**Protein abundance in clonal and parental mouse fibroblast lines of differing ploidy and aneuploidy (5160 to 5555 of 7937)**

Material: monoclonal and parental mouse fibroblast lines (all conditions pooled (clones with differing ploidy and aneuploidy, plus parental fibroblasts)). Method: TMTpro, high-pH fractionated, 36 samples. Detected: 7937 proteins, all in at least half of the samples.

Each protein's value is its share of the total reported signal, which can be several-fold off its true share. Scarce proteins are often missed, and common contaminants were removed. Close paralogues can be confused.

gene_name	abundance (ppm)	detected_in
Nubpl	17	36/36
Rassf2	17	36/36
Dpy19l4	17	36/36
Tcf20	17	36/36
Eral1	17	36/36
Scara3	17	36/36
Ppcdc	17	36/36
Thoc6	17	36/36
Unk	17	36/36
Tdrd7	17	36/36
Tmt1a	17	36/36
Letmd1	17	36/36
Dock6	17	36/36
Haus5	16	36/36
Arl6ip4	16	36/36
Adcy3	16	36/36
Smco4	16	36/36
Atp7a	16	36/36
Cyb5r4	16	36/36
Dop1b	16	36/36
Znhit2	16	36/36
Kif2c	16	36/36
Taf5	16	36/36
Ifrd1	16	36/36
Rasa2	16	36/36
Incenp	16	36/36
Magi1	16	36/36
Rbfa	16	36/36
Lpl	16	36/36
Sirt1	16	36/36
F13a1	16	36/36
Hectd4	16	36/36
Znf503	16	36/36
Tprg1l	16	36/36
Dhtkd1	16	36/36
Btd	16	36/36
Msantd2	16	36/36
Med17	16	36/36
Commd1	16	36/36
Atf7ip	16	36/36
Ssc5d	16	36/36
Rspry1	16	36/36
Runx1	16	36/36
F6ZHD8	16	36/36
Ces1	16	36/36
Trim33	16	36/36
Lbh	16	36/36
Galnt13	16	36/36
Slc30a1	16	36/36
Ubac1	16	36/36
Itpkb	16	36/36
Plekhg3	16	36/36
Sp1	16	36/36
Igsf3	16	36/36
Hmbox1	16	36/36
Cluap1	16	36/36
Pak4	16	36/36
Sytl2	16	36/36
Wdr19	16	36/36
Zng1	16	36/36
Ltbp1	16	36/36
Cep250	16	36/36
Gfer	16	36/36
Rmnd5a	16	36/36
Mapk8	16	18/36
Katnb1	16	36/36
Sphk2	16	36/36
Nrbf2	16	36/36
Zhx2	16	36/36
Xpo6	16	36/36
Fra10ac1	16	36/36
Polr2m	16	36/36
Pex39	16	36/36
Pcf11	16	36/36
Ptdss2	16	36/36
Mindy3	16	36/36
Mycbp	16	36/36
Spen	16	36/36
Prelp	16	36/36
B3galnt1	16	36/36
Cpped1	16	36/36
Apobec3	16	36/36
Dhx35	16	36/36
Mlf2	16	36/36
Reep4	16	36/36
Bmp2k	16	36/36
Cdk2ap2	16	18/36
Q61667	16	35/36
Dph1	16	36/36
Mdp1	16	36/36
Tmppe	16	36/36
Fgd3	16	36/36
Slc7a6os	16	36/36
Bccip	16	36/36
Acvr1	16	36/36
Ptcd2	16	36/36
Wdr7	16	36/36
Fmnl1	15	36/36
Mapk7	15	36/36
Hcls1	15	36/36
Ankrd28	15	36/36
Bloc1s4	15	36/36
Abl1	15	36/36
Actn2	15	18/36
Sav1	15	36/36
Arl6	15	36/36
Lmbrd1	15	36/36
Nbn	15	36/36
Fbxo6	15	36/36
Metap1d	15	36/36
Lpcat4	15	36/36
Mblac2	15	36/36
Rnf14	15	36/36
Alcam	15	36/36
Ttc7b	15	36/36
Dtnbp1	15	18/36
Zmym3	15	36/36
Uxs1	15	36/36
Dpagt1	15	36/36
Glb1l	15	36/36
Rab7b	15	36/36
Ube2e1	15	36/36
Slc25a46	15	36/36
Dtx3l	15	36/36
Cnrip1	15	36/36
Polr3a	15	36/36
Aldoc	15	36/36
Icam1	15	36/36
Cab39l	15	36/36
Pam	15	36/36
Zmynd11	15	36/36
Snx14	15	36/36
Hscb	15	36/36
Cgref1	15	36/36
Ttc5	15	36/36
Adissp	15	36/36
Rnf113a2	15	36/36
Gnl3l	15	36/36
Trappc1	15	36/36
Ankrd50	15	36/36
Nfyb	15	36/36
Afg2b	15	36/36
Fam185a	15	36/36
Gm55359	15	36/36
Ccm2	15	36/36
Tomm7	15	18/36
Dph5	15	36/36
Gna12	15	36/36
Slc66a2	15	36/36
Mast4	15	36/36
Stard13	15	36/36
Mfsd5	15	36/36
Rapgef1	15	36/36
Yeats4	15	36/36
Hacl1	15	36/36
Flrt2	15	36/36
Txndc15	15	36/36
Manea	15	36/36
Yju2	15	36/36
Ntan1	15	36/36
Stau2	15	36/36
Cacfd1	15	36/36
Asap3	15	36/36
Plaat3	15	36/36
Garre1	15	36/36
Jun	15	36/36
Trim59	15	36/36
Pcnx3	15	36/36
Kif20a	15	36/36
Atp6ap2	15	36/36
Galnt17	15	36/36
Ncf1	15	36/36
Hmgn5	15	36/36
5730455P16Rik	15	36/36
Nemp1	15	36/36
Mcam	15	36/36
Cwf19l2	15	36/36
Polr2k	15	36/36
Tcf4	15	36/36
Actbl2	15	36/36
Zdhhc20	15	36/36
Tfeb	15	36/36
Pmvk	15	36/36
Cdc42ep5	15	36/36
Arb2a	14	36/36
Rad1	14	36/36
Gpatch4	14	36/36
Nckipsd	14	36/36
Gm20441	14	18/36
Dcp2	14	36/36
Kifc1	14	18/36
Pigg	14	36/36
Sc5d	14	36/36
Ttc12	14	36/36
Brms1l	14	36/36
Smarcd3	14	36/36
Pik3r1	14	36/36
Slc6a9	14	36/36
Foxo1	14	36/36
Smg9	14	36/36
Gigyf1	14	36/36
Sptbn2	14	36/36
Rbms3	14	36/36
Akr1b10	14	36/36
Abcc10	14	36/36
Ncapg2	14	36/36
Gda	14	36/36
Bmpr1a	14	36/36
Msr1	14	36/36
Adcy7	14	36/36
Ncoa2	14	36/36
Bcl7b	14	36/36
Dhx33	14	36/36
Lrch2	14	36/36
Haus1	14	36/36
Pygo2	14	36/36
Smarcad1	14	36/36
Ppp2r5b	14	36/36
Q3UJE4	14	36/36
Med8	14	36/36
Brd9	14	36/36
Adgrg2	14	36/36
Upf3a	14	36/36
Crybg3	14	36/36
Prr12	14	36/36
Mcee	14	36/36
Srp54c	14	36/36
Kmt2a	14	36/36
Rnf126	14	36/36
Fgfr1op2	14	36/36
Nup42	14	36/36
S100a16	14	36/36
Rxrb	14	36/36
Cdc42ep2	14	36/36
Camsap2	14	36/36
Uqcc2	14	36/36
Dtd2	14	36/36
Ppp1cc	14	36/36
Gpatch1	14	36/36
Gatc	14	36/36
Micos13	14	36/36
Ift122	14	36/36
Pex1	14	36/36
Rnf31	14	36/36
Cnot7	14	36/36
Rtkn	14	36/36
Tmem254	14	36/36
Uri1	14	36/36
Phka2	14	36/36
Fbxo3	14	36/36
Dctn5	14	36/36
Adia	14	36/36
Retsat	14	36/36
Nr2f2	14	36/36
Rhoc	14	36/36
Cracd	14	36/36
Cenpv	14	36/36
Thap11	14	36/36
Agap1	14	36/36
Sirt5	14	36/36
H3-3a	14	18/36
Desi1	14	36/36
Tecpr1	14	36/36
Slc35b3	14	36/36
Trp53bp2	14	36/36
Tmem223	14	36/36
Zfand1	14	36/36
Lrrc20	14	36/36
Ttl	14	36/36
Grcc10	14	36/36
Ttc38	14	36/36
Q8C5K5	14	36/36
Cfap418	14	36/36
Eif1ad	13	36/36
Nav1	13	36/36
Knop1	13	36/36
Mpdz	13	18/36
Tpcn1	13	36/36
Cdk19	13	36/36
Psmg4	13	36/36
Scn7a	13	36/36
Gspt2	13	36/36
Wdr45	13	36/36
Orc4	13	36/36
Cdkn2aipnl	13	36/36
Ndc80	13	36/36
Pank2	13	36/36
Zfp729b	13	36/36
Smad3	13	36/36
Zwint	13	18/36
Pde8a	13	36/36
Map3k2	13	36/36
Rabggtb	13	36/36
Tdrkh	13	36/36
Nme6	13	36/36
Ppp2r5a	13	36/36
Lmbrd2	13	36/36
Cd1d1	13	36/36
Gxylt1	13	36/36
Pygl	13	36/36
Orc3	13	36/36
Rapgef6	13	36/36
Aasdhppt	13	36/36
Mrpl30	13	36/36
Prkrip1	13	36/36
Sh2b1	13	36/36
Abca9	13	36/36
Ano8	13	36/36
Selenoo	13	36/36
Lgr5	13	36/36
Atp13a3	13	36/36
Acbd6	13	36/36
Wdr20	13	36/36
Ap5z1	13	36/36
Mrps33	13	36/36
Arih2	13	36/36
Mrpl32	13	36/36
Mgp	13	36/36
Taf2	13	36/36
Pros1	13	36/36
Hmg20b	13	36/36
Slc25a32	13	36/36
Q6ZQL9	13	36/36
Plxna3	13	36/36
Med31	13	36/36
Tmem67	13	36/36
Hspbap1	13	36/36
Tspan4	13	36/36
Nectin3	13	36/36
Rpf1	13	36/36
Dsp	13	36/36
Fermt3	13	36/36
Hps5	13	36/36
Kalrn	13	36/36
Actc1	13	36/36
Txnip	13	36/36
Cyp2j6	13	36/36
Ppp1r12b	13	36/36
1110065P20Rik	13	36/36
Gm21970	13	36/36
Pbx1	13	36/36
Kif13a	13	36/36
Trim24	13	36/36
Tomm20	13	36/36
Tdp1	13	36/36
Cnst	13	36/36
Homer1	13	36/36
Zmiz1	13	36/36
Zc3h7a	13	36/36
Hdac5	13	36/36
Cmtm6	13	36/36
Traf7	13	36/36
Glrx2	13	36/36
Cdc42bpg	13	36/36
Igsf8	13	36/36
Fibp	13	36/36
Blzf1	13	36/36
Pcgf2	13	18/36
Surf2	13	36/36
Kti12	13	36/36
Pals1	13	36/36
Dnase2a	13	36/36
Mtss2	13	36/36
Gpam	13	36/36
Acot8	13	36/36
Atg12	13	36/36
Znf281	13	36/36
Morc3	13	36/36
Ccnh	13	36/36
Sec11c	13	36/36
Ccpg1	13	36/36
Anks3	13	36/36
Cacnb3	13	36/36
Casp12	13	36/36
Atxn1	13	36/36
Mier1	13	36/36
Taf6l	13	36/36
Ift43	13	36/36
Cilp	13	36/36
Pias1	13	36/36
Trim26	13	18/36
Lrrc58	13	36/36
Mrpl35	13	36/36
Dennd6a	13	36/36
GRK6	13	36/36
Elmod2	13	36/36
Elmo1	13	36/36
Pag1	12	36/36
Inpp5f	12	36/36
Sbf2	12	36/36
Ces2g	12	18/36
Slc9a9	12	36/36
Prc1	12	36/36
Ppp4r3b	12	36/36
Dnaaf10	12	36/36
Idua	12	36/36